== Uncharacterized protein (TCDM_08397), Trypanosoma cruzi ==

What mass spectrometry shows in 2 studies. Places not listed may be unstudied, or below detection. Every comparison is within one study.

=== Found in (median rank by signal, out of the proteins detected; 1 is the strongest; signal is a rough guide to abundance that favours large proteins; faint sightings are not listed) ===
- cultured cells: no. 1400 of 3400 (2 studies)
- cultured cells (Trypanosoma cruzi with Rattus norvegicus): no. 1700 of 3100 (1 study)

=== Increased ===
- metacyclic trypomastigotes vs epimastigotes, in Trypanosoma cruzi Sylvio X10 metacyclic trypomastigotes purified from culture vs Trypanosoma cruzi Sylvio X10 epimastigotes from axenic culture: 1.6× (n=4)

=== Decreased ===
- cell-derived trypomastigotes vs epimastigotes, in Trypanosoma cruzi Sylvio X10 cell culture-derived trypomastigotes from infected H9-C2 cardiomyocyte cultures vs Trypanosoma cruzi Sylvio X10 epimastigotes from axenic culture: 1.4× (n=4)